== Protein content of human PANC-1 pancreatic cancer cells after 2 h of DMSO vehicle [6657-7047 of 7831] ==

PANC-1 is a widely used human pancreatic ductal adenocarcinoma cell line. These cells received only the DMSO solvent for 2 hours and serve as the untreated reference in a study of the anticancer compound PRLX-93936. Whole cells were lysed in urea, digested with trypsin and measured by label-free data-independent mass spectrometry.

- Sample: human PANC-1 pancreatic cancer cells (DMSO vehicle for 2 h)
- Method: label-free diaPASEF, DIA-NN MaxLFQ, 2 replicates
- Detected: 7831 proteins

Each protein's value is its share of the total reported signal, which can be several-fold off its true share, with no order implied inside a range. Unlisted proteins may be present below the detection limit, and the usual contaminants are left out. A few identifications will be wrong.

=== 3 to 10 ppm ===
ABCA3 (Phospholipid-transporting ATPase ABCA3) [Q99758]; ABHD5 (1-acylglycerol-3-phosphate O-acyltransferase ABHD5) [Q8WTS1]; ABL1 (Tyrosine-protein kinase ABL1) [P00519]; ABRAXAS1 (BRCA1-A complex subunit Abraxas 1) [Q6UWZ7]; ACAD11 (Acyl-CoA dehydrogenase family member 11) [Q709F0]; ACBD7 (Acyl-CoA-binding domain-containing protein 7) [Q8N6N7]; ACP6 (Lysophosphatidic acid phosphatase type 6) [Q9NPH0]; ADAT1 (tRNA-specific adenosine deaminase 1) [Q9BUB4]; AGGF1 (Angiogenic factor with G patch and FHA domains 1) [Q8N302]; AGMAT (Guanidino acid hydrolase, mitochondrial) [Q9BSE5]; AKIRIN2 (Akirin-2) [Q53H80]; ALAD (Delta-aminolevulinic acid dehydratase) [P13716]; ALG11 (GDP-Man:Man(3)GlcNAc(2)-PP-Dol alpha-1,2-mannosyltransferase) [Q2TAA5]; ALKBH7 (Alpha-ketoglutarate-dependent dioxygenase alkB homolog 7, mitochondrial) [Q9BT30].
AMBRA1 (Activating molecule in BECN1-regulated autophagy protein 1) [Q9C0C7]; AP3M2 (AP-3 complex subunit mu-2) [P53677]; AP5B1 (AP-5 complex subunit beta-1) [Q2VPB7]; AP5S1 (AP-5 complex subunit sigma-1) [Q9NUS5]; ARHGAP21 (Rho GTPase-activating protein 21) [Q5T5U3]; ARHGAP27 (Rho GTPase-activating protein 27) [Q6ZUM4]; ASH1L (Histone-lysine N-methyltransferase ASH1L) [Q9NR48]; ASPM (Abnormal spindle-like microcephaly-associated protein) [Q8IZT6]; ASXL1 (Polycomb group protein ASXL1) [Q8IXJ9]; ATG10 (Ubiquitin-like-conjugating enzyme ATG10) [Q9H0Y0]; ATP1A3 (Sodium/potassium-transporting ATPase subunit alpha-3) [P13637]; B3GALT6 (Beta-1,3-galactosyltransferase 6) [Q96L58]; B9D1 (B9 domain-containing protein 1) [Q9UPM9]; BCAS4 (Breast carcinoma-amplified sequence 4) [Q8TDM0].
BDH1 (D-beta-hydroxybutyrate dehydrogenase, mitochondrial) [Q02338]; BHLHE41 (Class E basic helix-loop-helix protein 41) [Q9C0J9]; BMPR1A (Bone morphogenetic protein receptor type-1A) [P36894]; BNIP2 (BCL2/adenovirus E1B 19 kDa protein-interacting protein 2) [Q12982]; BTBD10 (BTB/POZ domain-containing protein 10) [Q9BSF8]; C1orf43 (Protein C1orf43) [Q9BWL3]; C3orf38 (Uncharacterized protein C3orf38) [Q5JPI3]; C6orf89 (Bombesin receptor-activated protein C6orf89) [Q6UWU4]; C9orf40 (Uncharacterized protein C9orf40) [Q8IXQ3]; CAMKMT (Calmodulin-lysine N-methyltransferase) [Q7Z624]; CAPN15 (Calpain-15) [O75808]; CAPN7 (Calpain-7) [Q9Y6W3]; CASTOR2 (Cytosolic arginine sensor for mTORC1 subunit 2) [A6NHX0]; CCHCR1 (Coiled-coil alpha-helical rod protein 1) [Q8TD31].
CCNC (Cyclin-C) [P24863]; CCNL1 (Cyclin-L1) [Q9UK58]; CCPG1 (Cell cycle progression protein 1) [Q9ULG6]; CDC37L1 (Hsp90 co-chaperone Cdc37-like 1) [Q7L3B6]; CDC42SE1 (CDC42 small effector protein 1) [Q9NRR8]; CDK8 (Cyclin-dependent kinase 8) [P49336]; CDPF1 (Cysteine-rich DPF motif domain-containing protein 1) [Q6NVV7]; CEMIP2 (Cell surface hyaluronidase CEMIP2) [Q9UHN6]; CENPN (Centromere protein N) [Q96H22]; CENPU (Centromere protein U) [Q71F23]; CENPVL1 (Centromere protein V-like protein 1) [A0A0U1RR11]; CEP152 (Centrosomal protein of 152 kDa) [O94986]; CEP164 (Centrosomal protein of 164 kDa) [Q9UPV0]; CEP20 (Centrosomal protein 20) [Q96NB1].
CFAP418 (Cilia- and flagella-associated protein 418) [Q96NL8]; CHKB (Choline/ethanolamine kinase) [Q9Y259]; CHN1 (N-chimaerin) [P15882]; CHPT1 (Cholinephosphotransferase 1) [Q8WUD6]; CHSY1 (Chondroitin sulfate synthase 1) [Q86X52]; CIR1 (Corepressor interacting with RBPJ 1) [Q86X95]; CLEC16A (Protein CLEC16A) [Q2KHT3]; CLSTN1 (Calsyntenin-1) [O94985]; CNNM2 (Metal transporter CNNM2) [Q9H8M5]; CNTRL (Centriolin) [Q7Z7A1]; CNTROB (Centrobin) [Q8N137]; COL5A1 (Collagen alpha-1(V) chain) [P20908]; COMMD7 (COMM domain-containing protein 7) [Q86VX2]; CPAP (Centrosomal P4.1-associated protein) [Q9HC77].
CRY1 (Cryptochrome-1) [Q16526]; CRYL1 (Lambda-crystallin homolog) [Q9Y2S2]; CTC1 (CST complex subunit CTC1) [Q2NKJ3]; CTIF (CBP80/20-dependent translation initiation factor) [O43310]; CTSV (Cathepsin L2) [O60911]; DAAM1 (Disheveled-associated activator of morphogenesis 1) [Q9Y4D1]; DBF4 (Protein DBF4 homolog A) [Q9UBU7]; DCBLD2 (Discoidin, CUB and LCCL domain-containing protein 2) [Q96PD2]; DCP1B (mRNA-decapping enzyme 1B) [Q8IZD4]; DDA1 (DET1- and DDB1-associated protein 1) [Q9BW61]; DENND4B (DENN domain-containing protein 4B) [O75064]; DENND6A (Protein DENND6A) [Q8IWF6]; DGKD (Diacylglycerol kinase delta) [Q16760]; DHDDS (Dehydrodolichyl diphosphate synthase complex subunit DHDDS) [Q86SQ9].
DKK3 (Dickkopf-related protein 3) [Q9UBP4]; DNAJC24 (DnaJ homolog subfamily C member 24) [Q6P3W2]; DUSP9 (Dual specificity protein phosphatase 9) [Q99956]; DYNC2H1 (Cytoplasmic dynein 2 heavy chain 1) [Q8NCM8]; E2F6 (Transcription factor E2F6) [O75461]; EBAG9 (Receptor-binding cancer antigen expressed on SiSo cells) [O00559]; EEF1AKMT1 (EEF1A lysine methyltransferase 1) [Q8WVE0]; EFNB1 (Ephrin-B1) [P98172]; EIF2AK1 (Eukaryotic translation initiation factor 2-alpha kinase 1) [Q9BQI3]; ELFN2 (Protein phosphatase 1 regulatory subunit 29) [Q5R3F8]; ELOF1 (Transcription elongation factor 1 homolog) [P60002]; EPC1 (Enhancer of polycomb homolog 1) [Q9H2F5]; ERCC5 (DNA excision repair protein ERCC-5) [P28715]; ESRRA (Steroid hormone receptor ERR1) [P11474].
ETS2 (Protein C-ets-2) [P15036]; FAHD2B (Oxaloacetate tautomerase FAHD2B, mitochondrial) [Q6P2I3]; FAM8A1 (Protein FAM8A1) [Q9UBU6]; FAS (Tumor necrosis factor receptor superfamily member 6) [P25445]; FASTKD3 (FAST kinase domain-containing protein 3, mitochondrial) [Q14CZ7]; FBXO4 (F-box only protein 4) [Q9UKT5]; FCGRT (IgG receptor FcRn large subunit p51) [P55899]; FCSK (L-fucose kinase) [Q8N0W3]; FERRY3 (Ferry endosomal RAB5 effector complex subunit 3) [Q9NQ89]; FGD6 (FYVE, RhoGEF and PH domain-containing protein 6) [Q6ZV73]; FHIP1B (FHF complex subunit HOOK-interacting protein 1B) [Q8N612]; FIG4 (Polyphosphoinositide phosphatase) [Q92562]; FNIP1 (Folliculin-interacting protein 1) [Q8TF40]; FOXRED2 (FAD-dependent oxidoreductase domain-containing protein 2) [Q8IWF2].
FZD6 (Frizzled-6) [O60353]; GAS2L1 (GAS2-like protein 1) [Q99501]; GATA5 (Transcription factor GATA-5) [Q9BWX5]; GATAD1 (GATA zinc finger domain-containing protein 1) [Q8WUU5]; GCHFR (GTP cyclohydrolase 1 feedback regulatory protein) [P30047]; GDPGP1 (GDP-D-glucose phosphorylase 1) [Q6ZNW5]; GIGYF1 (GRB10-interacting GYF protein 1) [O75420]; GJC1 (Gap junction gamma-1 protein) [P36383]; GKAP1 (G kinase-anchoring protein 1) [Q5VSY0]; GPBP1 (Vasculin) [Q86WP2]; GPN2 (GPN-loop GTPase 2) [Q9H9Y4]; GPR180 (Integral membrane protein GPR180) [Q86V85]; GPT2 (Alanine aminotransferase 2) [Q8TD30]; GSKIP (GSK3B-interacting protein) [Q9P0R6].
GUF1 (Translation factor GUF1, mitochondrial) [Q8N442]; HACD1 (Very-long-chain (3R)-3-hydroxyacyl-CoA dehydratase 1) [B0YJ81]; HASPIN (Serine/threonine-protein kinase haspin) [Q8TF76]; HCFC2 (Host cell factor 2) [Q9Y5Z7]; HDGFL3 (Hepatoma-derived growth factor-related protein 3) [Q9Y3E1]; HELZ (Probable helicase with zinc finger domain) [P42694]; HOXB4 (Homeobox protein Hox-B4) [P17483]; HOXC9 (Homeobox protein Hox-C9) [P31274]; HPDL (4-hydroxyphenylpyruvate dioxygenase-like protein) [Q96IR7]; HRH1 (Histamine H1 receptor) [P35367]; HTD2 (Hydroxyacyl-thioester dehydratase type 2, mitochondrial) [P86397]; IDS (Iduronate 2-sulfatase) [P22304]; IFT140 (Intraflagellar transport protein 140 homolog) [Q96RY7]; IFT172 (Intraflagellar transport protein 172 homolog) [Q9UG01].
IFT52 (Intraflagellar transport protein 52 homolog) [Q9Y366]; IFT57 (Intraflagellar transport protein 57 homolog) [Q9NWB7]; IFT88 (Intraflagellar transport protein 88 homolog) [Q13099]; IGFBP2 (Insulin-like growth factor-binding protein 2) [P18065]; IKBKB (Inhibitor of nuclear factor kappa-B kinase subunit beta) [O14920]; INO80 (Chromatin-remodeling ATPase INO80) [Q9ULG1]; INO80E (INO80 complex subunit E) [Q8NBZ0]; INTS15 (Integrator complex subunit 15) [Q96N11]; IQCJ-SCHIP1 (IQCJ-SCHIP1 readthrough transcript protein) [B3KU38]; IQSEC1 (IQ motif and SEC7 domain-containing protein 1) [Q6DN90]; IQSEC2 (IQ motif and SEC7 domain-containing protein 2) [Q5JU85]; ITGBL1 (Integrin beta-like protein 1) [O95965]; ITPK1 (Inositol-tetrakisphosphate 1-kinase) [Q13572]; ITPKC (Inositol-trisphosphate 3-kinase C) [Q96DU7].
KANSL2 (KAT8 regulatory NSL complex subunit 2) [Q9H9L4]; KANSL3 (KAT8 regulatory NSL complex subunit 3) [Q9P2N6]; KCNQ5 (Potassium voltage-gated channel subfamily KQT member 5) [Q9NR82]; KCTD1 (BTB/POZ domain-containing protein KCTD1) [Q719H9]; KCTD15 (BTB/POZ domain-containing protein KCTD15) [Q96SI1]; KCTD18 (BTB/POZ domain-containing protein KCTD18) [Q6PI47]; KDM2B (Lysine-specific demethylase 2B) [Q8NHM5]; KIAA0753 (Protein moonraker) [Q2KHM9]; KIAA1217 (Sickle tail protein homolog) [Q5T5P2]; KLHL14 (Kelch-like protein 14) [Q9P2G3]; KPTN (KICSTOR complex protein kaptin) [Q9Y664]; LAGE3 (EKC/KEOPS complex subunit LAGE3) [Q14657]; LCMT2 (tRNA wybutosine-synthesizing protein 4) [O60294]; LDB1 (LIM domain-binding protein 1) [Q86U70].
LDLRAD3 (Low-density lipoprotein receptor class A domain-containing protein 3) [Q86YD5]; LMBR1 (Limb region 1 protein homolog) [Q8WVP7]; LRR1 (Leucine-rich repeat protein 1) [Q96L50]; LYNX1 (Ly-6/neurotoxin-like protein 1) [P0DP58]; LZTR1 (Leucine-zipper-like transcriptional regulator 1) [Q8N653]; MAFG (Transcription factor MafG) [O15525]; MALSU1 (Mitochondrial assembly of ribosomal large subunit protein 1) [Q96EH3]; MAML1 (Mastermind-like protein 1) [Q92585]; MAN1B1 (Endoplasmic reticulum mannosyl-oligosaccharide 1,2-alpha-mannosidase) [Q9UKM7]; MAN2A2 (Alpha-mannosidase 2x) [P49641]; MANEA (Glycoprotein endo-alpha-1,2-mannosidase) [Q5SRI9]; MAP2K5 (Dual specificity mitogen-activated protein kinase kinase 5) [Q13163]; MAP3K6 (Mitogen-activated protein kinase kinase kinase 6) [O95382]; MAPKAPK5 (MAP kinase-activated protein kinase 5) [Q8IW41].
MARCHF6 (E3 ubiquitin-protein ligase MARCHF6) [O60337]; MARCHF7 (E3 ubiquitin-protein ligase MARCHF7) [Q9H992]; MAU2 (MAU2 chromatid cohesion factor homolog) [Q9Y6X3]; MCM9 (DNA helicase MCM9) [Q9NXL9]; MCUB (Calcium uniporter regulatory subunit MCUb, mitochondrial) [Q9NWR8]; MED31 (Mediator of RNA polymerase II transcription subunit 31) [Q9Y3C7]; MEF2A (Myocyte-specific enhancer factor 2A) [Q02078]; METAP1D (Methionine aminopeptidase 1D, mitochondrial) [Q6UB28]; METTL8 (tRNA N(3)-cytidine methyltransferase METTL8, mitochondrial) [Q9H825]; MGAT4B (Alpha-1,3-mannosyl-glycoprotein 4-beta-N-acetylglucosaminyltransferase B) [Q9UQ53]; MIIP (Migration and invasion-inhibitory protein) [Q5JXC2]; MISP (Mitotic interactor and substrate of PLK1) [Q8IVT2]; MMACHC (Cyanocobalamin reductase / alkylcobalamin dealkylase) [Q9Y4U1]; MPHOSPH9 (M-phase phosphoprotein 9) [Q99550].
MROH1 (Maestro heat-like repeat-containing protein family member 1) [Q8NDA8]; MSL3 (MSL complex subunit 3) [Q8N5Y2]; MSRB2 (Methionine-R-sulfoxide reductase B2, mitochondrial) [Q9Y3D2]; MTF2 (Metal-response element-binding transcription factor 2) [Q9Y483]; MTMR9 (Myotubularin-related protein 9) [Q96QG7]; MTRFR (Mitochondrial translation release factor in rescue) [Q9H3J6]; MTSS2 (Protein MTSS 2) [Q765P7]; MYLK (Myosin light chain kinase, smooth muscle) [Q15746]; MYO5C (Unconventional myosin-Vc) [Q9NQX4]; MYO9A (Unconventional myosin-IXa) [B2RTY4]; MYSM1 (Deubiquitinase MYSM1) [Q5VVJ2]; MZT2B (Mitotic-spindle organizing protein 2B) [Q6NZ67]; N4BP2 (NEDD4-binding protein 2) [Q86UW6]; NAA16 (N-alpha-acetyltransferase 16, NatA auxiliary subunit) [Q6N069].
NAXD (ATP-dependent (S)-NAD(P)H-hydrate dehydratase) [Q8IW45]; NEGR1 (Neuronal growth regulator 1) [Q7Z3B1]; NEK1 (Serine/threonine-protein kinase Nek1) [Q96PY6]; NFATC2 (Nuclear factor of activated T-cells, cytoplasmic 2) [Q13469]; NPRL3 (GATOR1 complex protein NPRL3) [Q12980]; NRBP2 (Nuclear receptor-binding protein 2) [Q9NSY0]; NRDE2 (Nuclear exosome regulator NRDE2) [Q9H7Z3]; NRG1 (Pro-neuregulin-1, membrane-bound isoform) [Q02297]; NRIP3 (Nuclear receptor-interacting protein 3) [Q9NQ35]; NRM (Nurim) [Q8IXM6]; NUDT22 (Uridine diphosphate glucose pyrophosphatase NUDT22) [Q9BRQ3]; OFD1 (Centriole and centriolar satellite protein OFD1) [O75665]; ONECUT3 (One cut domain family member 3) [O60422]; OPHN1 (Oligophrenin-1) [O60890].
OSBP2 (Oxysterol-binding protein 2) [Q969R2]; OSBPL5 (Oxysterol-binding protein-related protein 5) [Q9H0X9]; OSMR (Oncostatin-M-specific receptor subunit beta) [Q99650]; OXNAD1 (Oxidoreductase NAD-binding domain-containing protein 1) [Q96HP4]; P4HTM (Transmembrane prolyl 4-hydroxylase) [Q9NXG6]; PAM (Peptidyl-glycine alpha-amidating monooxygenase) [P19021]; PBLD (Phenazine biosynthesis-like domain-containing protein) [P30039]; PGPEP1 (Pyroglutamyl-peptidase 1) [Q9NXJ5]; PHAF1 (Phagosome assembly factor 1) [Q9BSU1]; PHKA2 (Phosphorylase b kinase regulatory subunit alpha, liver isoform) [P46019]; PIAS1 (E3 SUMO-protein ligase PIAS1) [O75925]; PIAS3 (E3 SUMO-protein ligase PIAS3) [Q9Y6X2]; PIAS4 (E3 SUMO-protein ligase PIAS4) [Q8N2W9]; PIGG (GPI ethanolamine phosphate transferase 2, catalytic subunit) [Q5H8A4].
PIP4P1 (Type 1 phosphatidylinositol 4,5-bisphosphate 4-phosphatase) [Q86T03]; PLCG2 (1-phosphatidylinositol 4,5-bisphosphate phosphodiesterase gamma-2) [P16885]; PLEKHA5 (Pleckstrin homology domain-containing family A member 5) [Q9HAU0]; PNMA1 (Paraneoplastic antigen Ma1) [Q8ND90]; PODXL2 (Podocalyxin-like protein 2) [Q9NZ53]; POLB (DNA polymerase beta) [P06746]; POLD4 (DNA polymerase delta subunit 4) [Q9HCU8]; POT1 (Protection of telomeres protein 1) [Q9NUX5]; PPIP5K1 (Inositol hexakisphosphate and diphosphoinositol-pentakisphosphate kinase 1) [Q6PFW1]; PPM1H (Protein phosphatase 1H) [Q9ULR3]; PPM1L (Protein phosphatase 1L) [Q5SGD2]; PRDM10 (PR domain zinc finger protein 10) [Q9NQV6]; PRMT9 (Protein arginine N-methyltransferase 9) [Q6P2P2]; PRXL2B (Prostamide/prostaglandin F synthase) [Q8TBF2].
PUS10 (tRNA pseudouridine synthase Pus10) [Q3MIT2]; PUS7L (Pseudouridylate synthase PUS7L) [Q9H0K6]; R3HDM2 (R3H domain-containing protein 2) [Q9Y2K5]; RAB11FIP2 (Rab11 family-interacting protein 2) [Q7L804]; RAB27B (Ras-related protein Rab-27B) [O00194]; RAB43 (Ras-related protein Rab-43) [Q86YS6]; RAD51C (DNA repair protein RAD51 homolog 3) [O43502]; RANBP6 (Ran-binding protein 6) [O60518]; RAPGEF1 (Rap guanine nucleotide exchange factor 1) [Q13905]; RBL1 (Retinoblastoma-like protein 1) [P28749]; RCCD1 (RCC1 domain-containing protein 1) [A6NED2]; RCOR2 (REST corepressor 2) [Q8IZ40]; RFXANK (DNA-binding protein RFXANK) [O14593]; RHBDL2 (Rhomboid-related protein 2) [Q9NX52].
RIN2 (Ras and Rab interactor 2) [Q8WYP3]; RIT1 (GTP-binding protein Rit1) [Q92963]; RLF (Zinc finger protein Rlf) [Q13129]; RLIM (E3 ubiquitin-protein ligase RLIM) [Q9NVW2]; RNASET2 (Ribonuclease T2) [O00584]; RNF10 (E3 ubiquitin-protein ligase RNF10) [Q8N5U6]; RNF123 (E3 ubiquitin-protein ligase RNF123) [Q5XPI4]; RNF138 (E3 ubiquitin-protein ligase RNF138) [Q8WVD3]; RPAP2 (Putative RNA polymerase II subunit B1 CTD phosphatase RPAP2) [Q8IXW5]; RPL22L1 (Ribosomal protein eL22-like) [Q6P5R6]; RPS6KC1 (Ribosomal protein S6 kinase delta-1) [Q96S38]; RPUSD1 (RNA pseudouridylate synthase domain-containing protein 1) [Q9UJJ7]; RTTN (Rotatin) [Q86VV8]; SAC3D1 (SAC3 domain-containing protein 1) [A6NKF1].
SAMD4A (Protein Smaug homolog 1) [Q9UPU9]; SAV1 (Protein salvador homolog 1) [Q9H4B6]; SCAPER (S phase cyclin A-associated protein in the endoplasmic reticulum) [Q9BY12]; SCNM1 (Sodium channel modifier 1) [Q9BWG6]; SDC4 (Syndecan-4) [P31431]; SEMA4C (Semaphorin-4C) [Q9C0C4]; SEMA7A (Semaphorin-7A) [O75326]; SESTD1 (SEC14 domain and spectrin repeat-containing protein 1) [Q86VW0]; SH3BP2 (SH3 domain-binding protein 2) [P78314]; SH3PXD2A (SH3 and PX domain-containing protein 2A) [Q5TCZ1]; SHKBP1 (SH3KBP1-binding protein 1) [Q8TBC3]; SHROOM1 (Protein Shroom1) [Q2M3G4]; SIKE1 (Suppressor of IKBKE 1) [Q9BRV8]; SIN3B (Paired amphipathic helix protein Sin3b) [O75182].
SIRT6 (NAD-dependent protein deacylase sirtuin-6) [Q8N6T7]; SIX4 (Homeobox protein SIX4) [Q9UIU6]; SKP2 (S-phase kinase-associated protein 2) [Q13309]; SLC23A2 (Solute carrier family 23 member 2) [Q9UGH3]; SLC25A16 (Solute carrier family 25 member 16) [P16260]; SLC25A20 (Mitochondrial carnitine/acylcarnitine carrier protein) [O43772]; SLC25A46 (Mitochondrial outer membrane protein SLC25A46) [Q96AG3]; SLC26A11 (Sodium-independent sulfate anion transporter) [Q86WA9]; SLC5A6 (Sodium-dependent multivitamin transporter) [Q9Y289]; SLC6A8 (Sodium- and chloride-dependent creatine transporter 1) [P48029]; SLIT3 (Slit homolog 3 protein) [O75094]; SLX4 (Structure-specific endonuclease subunit SLX4) [Q8IY92]; SMG6 (Telomerase-binding protein EST1A) [Q86US8]; SMOX (Spermine oxidase) [Q9NWM0].
SMURF2 (E3 ubiquitin-protein ligase SMURF2) [Q9HAU4]; SNAP47 (Synaptosomal-associated protein 47) [Q5SQN1]; SNAPC4 (snRNA-activating protein complex subunit 4) [Q5SXM2]; SNX21 (Sorting nexin-21) [Q969T3]; SOCS2 (Suppressor of cytokine signaling 2) [O14508]; SOCS6 (Suppressor of cytokine signaling 6) [O14544]; SPIN4 (Spindlin-4) [Q56A73]; SPRY1 (Protein sprouty homolog 1) [O43609]; SPRY2 (Protein sprouty homolog 2) [O43597]; SPRYD3 (SPRY domain-containing protein 3) [Q8NCJ5]; SRF (Serum response factor) [P11831]; ST3GAL4 (CMP-N-acetylneuraminate-beta-galactosamide-alpha-2,3-sialyltransferase 4) [Q11206]; STAP2 (Signal-transducing adaptor protein 2) [Q9UGK3]; STAT2 (Signal transducer and activator of transcription 2) [P52630].
STAT6 (Signal transducer and activator of transcription 6) [P42226]; STEAP1 (STEAP1 protein) [Q9UHE8]; STK11IP (Serine/threonine-protein kinase 11-interacting protein) [Q8N1F8]; STRADA (STE20-related kinase adapter protein alpha) [Q7RTN6]; STX1A (Syntaxin-1A) [Q16623]; STX2 (Syntaxin-2) [P32856]; SUGCT (Succinyl-CoA:glutarate CoA-transferase) [Q9HAC7]; TANGO2 (Transport and Golgi organization protein 2 homolog) [Q6ICL3]; TATDN3 (Deoxyribonuclease TATDN3) [Q17R31]; TCEA3 (Transcription elongation factor A protein 3) [O75764]; TCF7L2 (Transcription factor 7-like 2) [Q9NQB0]; TCHP (Trichoplein keratin filament-binding protein) [Q9BT92]; TDG (G/T mismatch-specific thymine DNA glycosylase) [Q13569]; TEAD4 (Transcriptional enhancer factor TEF-3) [Q15561].
TEN1 (CST complex subunit TEN1) [Q86WV5]; TEP1 (Telomerase protein component 1) [Q99973]; TEPSIN (AP-4 complex accessory subunit Tepsin) [Q96N21]; TFPT (TCF3 fusion partner) [P0C1Z6]; THBS1 (Thrombospondin-1) [P07996]; THTPA (Thiamine-triphosphatase) [Q9BU02]; TIMP2 (Metalloproteinase inhibitor 2) [P16035]; TK2 (Thymidine kinase 2, mitochondrial) [O00142]; TLE1 (Transducin-like enhancer protein 1) [Q04724]; TMEM222 (Transmembrane protein 222) [Q9H0R3]; TMEM242 (Transmembrane protein 242) [Q9NWH2]; TMEM41A (Transmembrane protein 41A) [Q96HV5]; TMPPE (Transmembrane protein with metallophosphoesterase domain) [Q6ZT21]; TOB2 (Protein Tob2) [Q14106].
TOMM7 (Mitochondrial import receptor subunit TOM7 homolog) [Q9P0U1]; TOPORS (E3 ubiquitin-protein ligase Topors) [Q9NS56]; TRAF3IP2 (E3 ubiquitin ligase TRAF3IP2) [O43734]; TRAPPC10 (Trafficking protein particle complex subunit 10) [P48553]; TRDMT1 (tRNA (cytosine(38)-C(5))-methyltransferase) [O14717]; TRIM38 (E3 ubiquitin-protein ligase TRIM38) [O00635]; TRIM41 (E3 ubiquitin-protein ligase TRIM41) [Q8WV44]; TRIM44 (Tripartite motif-containing protein 44) [Q96DX7]; TRIM6 (Tripartite motif-containing protein 6) [Q9C030]; TRPS1 (Zinc finger transcription factor Trps1) [Q9UHF7]; TSKU (Tsukushi) [Q8WUA8]; TTF1 (Transcription termination factor 1) [Q15361]; TUBE1 (Tubulin epsilon chain) [Q9UJT0]; TUBGCP5 (Gamma-tubulin complex component 5) [Q96RT8].
UBAC1 (Ubiquitin-associated domain-containing protein 1) [Q9BSL1]; UBXN8 (UBX domain-containing protein 8) [O00124]; UGGT2 (UDP-glucose:glycoprotein glucosyltransferase 2) [Q9NYU1]; USP32 (Ubiquitin carboxyl-terminal hydrolase 32) [Q8NFA0]; USP40 (Ubiquitin carboxyl-terminal hydrolase 40) [Q9NVE5]; USP6NL (USP6 N-terminal-like protein) [Q92738]; VPS54 (Vacuolar protein sorting-associated protein 54) [Q9P1Q0]; WDR37 (WD repeat-containing protein 37) [Q9Y2I8]; WDR7 (WD repeat-containing protein 7) [Q9Y4E6]; WDR87 (WD repeat-containing protein 87) [Q6ZQQ6]; WDR91 (WD repeat-containing protein 91) [A4D1P6]; WEE1 (Wee1-like protein kinase) [P30291]; WIPF1 (WAS/WASL-interacting protein family member 1) [O43516]; WNT5B (Protein Wnt-5b) [Q9H1J7].
XYLT2 (Xylosyltransferase 2) [Q9H1B5]; ZBED5 (Zinc finger BED domain-containing protein 5) [Q49AG3]; ZBTB21 (Zinc finger and BTB domain-containing protein 21) [Q9ULJ3]; ZC3H12C (Probable ribonuclease ZC3H12C) [Q9C0D7]; ZCCHC10 (Zinc finger CCHC domain-containing protein 10) [Q8TBK6]; ZCCHC2 (Zinc finger CCHC domain-containing protein 2) [Q9C0B9]; ZNF22 (Zinc finger protein 22) [P17026]; ZNF277 (Zinc finger protein 277) [Q9NRM2]; ZNF331 (Zinc finger protein 331) [Q9NQX6]; ZNF516 (Zinc finger protein 516) [Q92618]; ZNF566 (Zinc finger protein 566) [Q969W8]; ZNF740 (Zinc finger protein 740) [Q8NDX6]; ZSCAN26 (Zinc finger and SCAN domain-containing protein 26) [Q16670].